## Akr1b10 aldose reductase, Mus musculus

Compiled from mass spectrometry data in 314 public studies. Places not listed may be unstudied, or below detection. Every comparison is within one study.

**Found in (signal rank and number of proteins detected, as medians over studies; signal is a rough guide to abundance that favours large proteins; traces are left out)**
- right atrium  rank 300 of 5500 (1 study)
- left atrium  rank 320 of 5500 (1 study)
- rectus femoris muscle  rank 240 of 2700 (1 study)
- marginal zone B cells  rank 420 of 4900 (1 study)
- splenic marginal zone B cells  rank 430 of 4900 (1 study)
- cultured microglia  rank 510 of 7000 (1 study)
- microglia  rank 480 of 5800 (4 studies, 280 to 910)
- right ventricle  rank 500 of 4900 (3 studies, 270 to 650)
- triceps brachii muscle  rank 320 of 2000 (1 study)
- preosteoclasts  rank 540 of 5600 (1 study)
- gastrocnemius muscle  rank 500 of 4700 (2 studies, 270 to 730)
- soleus muscle  rank 520 of 5000 (3 studies, 280 to 640)
- left ventricle  rank 520 of 4800 (3 studies, 280 to 630)
- heart  rank 530 of 3800 (24 studies, middle half 360 to 800)
- kidney tubules  rank 690 of 6100 (2 studies, 570 to 800)
- skeletal muscle  rank 480 of 2800 (11 studies, middle half 440 to 950)
- reprogrammed hepatocytes  rank 620 of 3800 (1 study)
- somatosensory cortex  rank 160 of 250 (1 study)
- circle of Willis  rank 640 of 4000 (1 study)
- mast cells  rank 830 of 6600 (1 study)
- adipose tissue  rank 850 of 6500 (1 study)
- tibialis anterior muscle  rank 480 of 2000 (3 studies, 330 to 680)
- muscle  rank 500 of 2200 (2 studies, 400 to 600)
- gonadal adipose tissue  rank 900 of 6400 (1 study)
- quadriceps muscle  rank 630 of 3100 (3 studies, 250 to 1200)
- heart infarct border zone  rank 640 of 2900 (1 study)
- splenic red pulp macrophages  rank 1000 of 6400 (1 study)
- forebrain  rank 1100 of 7600 (1 study)
- large intestine  rank 1100 of 7300 (1 study)
- cancer-associated fibroblasts  rank 980 of 5500 (1 study)
- osteoclasts  rank 780 of 3400 (1 study)
- thoracic aorta  rank 1200 of 7900 (1 study)
- nucleus accumbens  rank 1000 of 5400 (1 study)
- subcutaneous white adipose tissue  rank 1100 of 6100 (1 study)
- astrocytes  rank 1200 of 6200 (1 study)
- BV-2 cells  rank 1200 of 6000 (3 studies, 1200 to 4200)
- cortico-hippocampal neurons  rank 970 of 4000 (1 study)
- cortical cultures  rank 1000 of 4200 (1 study)
- B16 cells  rank 1200 of 5600 (1 study)
- kidney glomerulus  rank 1500 of 8800 (1 study)
- spinal cord stem cell cultures  rank 1200 of 4900 (1 study)
- thalamus  rank 1600 of 8800 (1 study)
- hippocampal neurons  rank 1500 of 8000 (1 study)
- kidney  rank 1100 of 4300 (15 studies, middle half 710 to 1300)
- lung  rank 1400 of 6300 (11 studies, middle half 900 to 2200)
- skeletal muscle fibers  rank 700 of 1700 (2 studies, 480 to 930)
- cortical cultures (Mus musculus with Human alphaherpesvirus 1)  rank 1100 of 4100 (1 study)
- oocytes  rank 730 of 1700 (3 studies, 180 to 2600)
- midbrain  rank 1300 of 5100 (1 study)
- B cells  rank 1400 of 6000 (3 studies, 660 to 3900)
- stomach  rank 1700 of 7700 (3 studies, 1200 to 2500)
- ear dermis  rank 840 of 2000 (1 study)
- mesangial cells  rank 1100 of 3500 (1 study)
- cerebellum  rank 1200 of 3600 (7 studies, 300 to 2300)
- dentate gyrus  rank 1300 of 4700 (1 study)
- brain  rank 1500 of 5800 (26 studies, middle half 1100 to 1700)
- bone marrow inflammatory monocytes  rank 1600 of 6700 (1 study)
- hippocampus  rank 1400 of 5200 (21 studies, middle half 1000 to 1500)
- preMegE bone marrow progenitors  rank 1300 of 4200 (1 study)
- cerebrospinal fluid  rank 900 of 1900 (3 studies, 820 to 1200)
- bone marrow  rank 1800 of 7600 (2 studies, 960 to 2600)
- IMG microglial cells  rank 1800 of 7700 (2 studies, 1600 to 2000)
- Hoxb8-derived macrophages  rank 1500 of 5100 (2 studies, 1300 to 1700)
- bone marrow monocytes  rank 1400 of 4100 (1 study)
- hippocampal slice culture  rank 900 of 1800 (1 study)
- LLC cells  rank 1600 of 5500 (1 study)
- gastruloids  rank 1500 of 5000 (1 study)
- liver endothelial cells  rank 1400 of 4100 (1 study)
- prefrontal cortex  rank 1700 of 6200 (3 studies, 1600 to 2500)
- spleen  rank 1900 of 7500 (5 studies, 580 to 2000)
- liver sinusoidal endothelial cells  rank 1800 of 6500 (1 study)
- gonadal white adipose tissue  rank 710 of 1000 (1 study)
- peritoneal macrophages  rank 1800 of 6800 (1 study)
- superior mesenteric artery  rank 1100 of 2400 (1 study)
- pancreatic islets  rank 1800 of 5900 (3 studies, 1600 to 2700)
- nucleus pulposus  rank 1500 of 4300 (1 study)
- hypothalamus  rank 1800 of 6300 (4 studies, 1400 to 2400)
- naive CD4+ T cells  rank 1300 of 3100 (1 study)
- T cells  rank 1600 of 5100 (2 studies, 1100 to 2200)
- embryo  rank 1700 of 5700 (1 study)
- Th2 cells  rank 2000 of 7200 (2 studies, 900 to 3000)
- lung fibroblasts  rank 2000 of 7100 (1 study)
- olfactory bulb  rank 1400 of 3600 (3 studies, 1200 to 1800)
- spinal cord neural stem cells  rank 1700 of 5400 (1 study)
- bone marrow-derived macrophages  rank 1700 of 4800 (6 studies, 620 to 2800)
- striatum  rank 1700 of 4900 (6 studies, 840 to 2700)
- motor cortex  rank 1100 of 2100 (1 study)
- cerebral cortex  rank 1900 of 6000 (6 studies, 1400 to 3000)
- blood progenitor cells  rank 2200 of 8300 (1 study)
- CD4+ T cells  rank 2100 of 7100 (6 studies, 85 to 3700)
- sperm  rank 1600 of 4200 (3 studies, 910 to 1900)
- cortex  rank 1700 of 4200 (3 studies, 1200 to 1900)
- brain endothelial cells  rank 1700 of 4300 (5 studies, 580 to 1800)
- medial prefrontal cortex  rank 1400 of 2400 (1 study)
- Ba/F3 cells  rank 2100 of 5300 (2 studies, 2000 to 2200)
- aorta  rank 2000 of 4800 (1 study)
- neural progenitor cells  rank 2300 of 6300 (1 study)
- glomerular endothelial cells  rank 1800 of 4000 (1 study)
- spleen B cells  rank 2200 of 5900 (2 studies, 1900 to 2600)
- pulmonary artery smooth muscle cells  rank 1400 of 2200 (1 study)
- preCFU-E bone marrow progenitors  rank 2000 of 4400 (1 study)
- colon  rank 1700 of 3400 (5 studies, 1300 to 3400)
- forepaw  rank 1300 of 1800 (1 study)
- primary myoblasts  rank 2300 of 6000 (1 study)
- Purkinje cells  rank 1500 of 2600 (1 study)
- LM3 cells  rank 2300 of 5800 (1 study)
- blood myeloid cells  rank 2400 of 6000 (1 study)
- small intestine  rank 2200 of 5200 (1 study)
- liver  rank 2400 of 6000 (15 studies, middle half 1900 to 3500)
- CD8+ T cells  rank 2600 of 7100 (5 studies, 1300 to 3900)
- podocytes  rank 2300 of 5500 (2 studies, 1200 to 3400)
- retina  rank 2100 of 4500 (4 studies, 1500 to 2500)
- RAW264.7 cells (Mus musculus with Streptococcus suis)  rank 1700 of 2800 (1 study)
- anterior presomitic mesoderm  rank 2700 of 7500 (1 study)
- head  rank 2400 of 5800 (1 study)
- posterior presomitic mesoderm  rank 2700 of 7400 (1 study)
- NCU10K cells  rank 1900 of 3600 (1 study)
- iKras PDAC cells  rank 2300 of 5100 (1 study)
- gonadal white adipocytes  rank 2900 of 7600 (1 study)
- skin fibroblasts  rank 2500 of 5400 (1 study)
- C2C12 cells  rank 2900 of 7200 (1 study)
- somites  rank 3000 of 7500 (1 study)
- thymus  rank 3100 of 8000 (1 study)
- testis  rank 2800 of 6600 (4 studies, 550 to 3200)
- synovial fluid cells  rank 1900 of 3100 (1 study)
- AML cells  rank 2600 of 5600 (1 study)
- activated B cells  rank 3100 of 7800 (2 studies, 2500 to 3700)
- peritoneal mast cells  rank 2400 of 4700 (1 study)
- lung neutrophils  rank 2300 of 4200 (1 study)
- pancreas  rank 3200 of 7900 (1 study)
- intestine  rank 3200 of 7600 (3 studies, 800 to 4200)
- embryonic fibroblasts  rank 2700 of 5400 (6 studies, 1900 to 4600)
- embryonic stem cells  rank 3200 of 7200 (3 studies, 1500 to 4400)
- cytotoxic T cells  rank 3100 of 6600 (3 studies, 2200 to 3500)
- glomeruli  rank 3700 of 9700 (1 study)
- Hoxb8 progenitor cells  rank 2600 of 4800 (1 study)
- pancreatic epithelial cells  rank 2800 of 5400 (1 study)
- distal colon  rank 3100 of 6000 (1 study)
- peritoneal exudate cells  rank 2800 of 4700 (1 study)
- Hoxb8-derived neutrophils  rank 2700 of 3900 (1 study)
- proximal colon  rank 3400 of 5900 (1 study)
- cortical neurons  rank 3100 of 4700 (1 study)
- pancreatic cancer cells  rank 3900 of 7100 (1 study)
- ileum  rank 3600 of 6100 (1 study)
- MH22a cells  rank 3700 of 6300 (1 study)
- bEnd.3 cells  rank 3700 of 5600 (1 study)
- fibroblasts  rank 4000 of 6400 (2 studies, 2600 to 5400)
- femur  rank 4000 of 6200 (1 study)
- pelvis  rank 4000 of 6100 (1 study)
- forearm bone  rank 4100 of 6400 (1 study)
- lymph node T cells  rank 4600 of 7000 (1 study)

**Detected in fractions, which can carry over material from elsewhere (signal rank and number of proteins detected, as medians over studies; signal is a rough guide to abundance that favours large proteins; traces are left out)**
- bone marrow neutrophils, neutrophil extracellular traps (Mus musculus with SFTS virus)  rank 67 of 4200 (1 study)
- mesothelial cells, cytosol  rank 97 of 4200 (1 study)
- small intestinal epithelial cells, cytosol  rank 150 of 4900 (1 study)
- Melan-A cells, extracellular vesicles  rank 85 of 830 (1 study)
- 67NR cells, extracellular vesicles  rank 89 of 510 (1 study)
- brown adipose tissue, mitochondria  rank 280 of 1500 (3 studies, 230 to 320)
- heart, mitochondria  rank 260 of 1100 (5 studies, 240 to 370)
- skeletal muscle, mitochondria  rank 250 of 1000 (1 study)
- hippocampus, cytosol  rank 730 of 7800 (1 study)
- cerebral cortex, cytosol  rank 910 of 8200 (1 study)
- gastrocnemius muscle, soluble fraction  rank 660 of 4300 (1 study)
- cultured cancer cell lines, extracellular vesicles  rank 390 of 1400 (1 study)
- kidney, mitochondria  rank 450 of 1600 (1 study)
- brain endothelial cells, extracellular vesicles  rank 820 of 4900 (1 study)
- small intestinal epithelial cells, membranes  rank 930 of 6400 (1 study)
- heart left ventricle, soluble fraction  rank 730 of 3800 (1 study)
- cerebral cortex, synaptosomes  rank 1100 of 8100 (1 study)
- hippocampus, synaptosomes  rank 1200 of 8100 (1 study)
- mesothelial cells, membranes  rank 1000 of 6000 (1 study)
- brain, mitochondria  rank 710 of 2500 (2 studies, 510 to 900)
- gonadal white adipocytes, culture medium  rank 1800 of 6900 (1 study)
- brain microvessels, microvascular fragments  rank 2100 of 9100 (1 study)
- embryonic stem cells, chromatin  rank 2000 of 7900 (1 study)
- striatum, synaptosomes  rank 2100 of 7800 (1 study)
- cerebral cortex, synaptoneurosomes  rank 2500 of 8600 (1 study)

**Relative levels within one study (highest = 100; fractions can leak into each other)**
- mesangial cells 100, podocytes 92, glomerular endothelial cells 40
- kidney 100, brain 76, liver 54
- microglia 100, cultured microglia 49, BV-2 cells 12
- kidney 100, brain 66, liver 48
- heart 100, skeletal muscle 92, spleen 30, gonadal adipose tissue 26, down to liver 6
- tectum 100, cerebellum 87, striatum 83, septum 72, down to olfactory bulb 48

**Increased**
- splenic B cells from Cd23-cre mice activated for 24 h on CD40L-expressing feeder cells with IL-4 | Eif4a1 knockout vs wild type | 1.6x (n=3)
- primary B cells from mouse lymph nodes | MYCi361 vs untreated, both activated | 2x (n=3)
- mouse Ba/F3 cells expressing FLT3-ITD with the insertion in the juxtamembrane domain | quizartinib (24 h) vs untreated | 2x (n=4)
- brain of C57BL/6J mice | 4 weeks vs 1 week of age | 2.4x (n=9)
- brown adipose tissue of adult mice | germline Ucp1 knockout vs wild type | 1.4x (n=8)
- interscapular brown adipose tissue of mice | high-fat diet vs normal chow diet | 1.6x (n=4)
- cultured mouse cells with mutant ZNG1 vs cultured mouse cells with wild-type ZNG1 | ZNG1 mutant vs wild type, both with Beng50 | 1.9x (n=4)
- mouse embryonic fibroblasts and early iPSC colonies during reprogramming with Yamanaka factors | CYLD-deficient vs wild-type, day 3 of reprogramming | 1.5x (n=3)
- mouse E14Tg2a embryonic stem cells | epiblast-like stem cells (72 h) vs 2iL ground state | 1.7x (n=3)
- mouse E14Tg2a embryonic stem cells | 2iL to serum/LIF for 1 day vs 2iL | 1.8x (n=3)
- mouse E14Tg2a embryonic stem cells | 2iL to serum/LIF for 3 days vs 2iL | 1.7x (n=3)
- mouse E14Tg2a embryonic stem cells | 2iL to serum/LIF for 7 days vs 2iL | 1.5x (n=3)
- mouse embryonic stem cell-derived gastruloids | 48 h vs 0 h | 1.7x (n=3)
- mouse HL-1 cardiomyocyte cells | hypoxia (10% O2) 24 h vs normoxia | 2.1x (n=3)
- kidney of C57BL/6J mice | 4 weeks vs 1 week of age | 1.9x (n=10)
- lung tissue of mice | bleomycin vs saline, in Vcan heterozygous mice | 2.2x (n=3)
- allograft tumors of mouse melanoma cells grown in C57BL/6 mice | Ndufs4 knockout vs non-targeting control | 1.4x (n=4)
- mouse MH22a hepatoma cells | tirapazamine-resistant subline (kept in 5 µM tirapazamine) vs parental line | 1.8x (n=3)
- oocytes isolated from mouse ovaries | postnatal day 15 vs day 10 | 2.7x (n=6)
- retinas of young adult C57BL/6J mice raised in the dark until P28 then in cyclic light | rd10 retinal degeneration vs wild type | 1.5x (n=6)
- spleen of C57BL/6J mice | 4 weeks vs 1 week of age | 1.7x (n=10)

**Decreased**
- aorta of Ldlr-deficient mice | high-fat diet vs regular chow diet, 3 months | 1.8x (n=4)
- aorta of Ldlr-deficient mice | high-fat diet vs regular chow diet, 6 months | 1.9x (n=4)
- primary B cells from mouse lymph nodes, activated in culture | LPS + IL-4 stimulation vs naive | 2.9x (n=3)
- primary B cells from mouse lymph nodes | activated vs naive | 2.6x (n=3)
- CD19+ B cells sorted from lymph nodes of adult C57BL/6 mice | LPS and IL-4 (24 h) vs naive | 1.9x (n=3)
- B cells purified from lymph nodes of adult C57BL/6 mice | anti-CD40 + IL-4 (40 h) vs naive | 1.6x (n=3)
- B cells purified from lymph nodes of adult C57BL/6 mice | anti-IgM + anti-CD40 (40 h) vs naive | 2.2x (n=3)
- B cells purified from lymph nodes of adult C57BL/6 mice | anti-IgM + anti-CD40 + IL-4 (40 h) vs naive | 1.8x (n=3)
- B cells purified from lymph nodes of adult C57BL/6 mice | anti-IgM + IL-4 (40 h) vs naive | 2.6x (n=3)
- crude mitochondrial fraction from brown adipose tissue of adult mice | cold (6 °C) for 7 days vs thermoneutrality (30 °C) | 2x (n=3)
- CD8+ T cells from wild-type mice | CD3/CD28 stimulation for 48 h vs not stimulated, Foxk1 knockout | 2.6x (n=4)
- Percoll-purified mitochondria from hearts of mice | Mterf4 knockout vs control | 1.5x (n=4)
- Percoll-purified mitochondria from hearts of mice | Lrpprc knockout vs control | 1.8x (n=3)
- Percoll-purified mitochondria from hearts of mice | Lrpprc knockout vs control at 7 weeks of age | 1.6x (n=4)
- heart tissue of mice | Barth syndrome model vs wild type, both given solvent | 4.6x (n=3)
- intestinal epithelial cells isolated from the colon of mice | wild-type Citrobacter rodentium infection vs uninfected | 1.8x (n=2)
- liver of C57BL/6J mice | 4 weeks vs 1 week of age | 2.4x (n=10)
- oocytes isolated from mouse ovaries | postnatal day 21 vs day 15 | 1.5x (n=6)
- fully grown oocytes of adult mice | metaphase I vs germinal vesicle stage | 27x (n=2)

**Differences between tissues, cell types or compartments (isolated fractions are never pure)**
- Mus musculus | cerebellum vs frontal cortex | 1.5x higher (n=8)
- FACS-sorted cells from mouse embryonic stem cell-derived gastruloids | BFP-positive vs reporter-negative cells | 1.9x higher (n=3)
- Mus musculus | kidney vs brain | 1.5x higher (n=2)
- Mus musculus nuclear extract | kidney vs liver, ZT4 | quantified only in Kidney ZT4 (n=3)
- Mus musculus nuclear extract | kidney vs liver, ZT7 | quantified only in Kidney ZT7 (n=3)
- Mus musculus nuclear extract | kidney vs liver, ZT10 | 8.7x higher (n=3)
- Mus musculus | liver vs brain | 1.4x lower (n=2)
- Mus musculus nuclear extract | lung vs liver, ZT7 | quantified only in Lung ZT7 (n=3)
- Mus musculus nuclear extract | lung vs liver, ZT10 | 2.4x higher (n=3)
- Mus musculus | mesangial cells vs endothelial cells | 2.5x higher (n=5)
- Mus musculus | podocytes vs endothelial cells | 2.2x higher (n=5)
- Mus musculus | preCFU-E vs preMegE, both wild type | 2x lower (n=3)
- heart tissue of mice | right atrium vs right ventricle | 1.6x lower (n=3)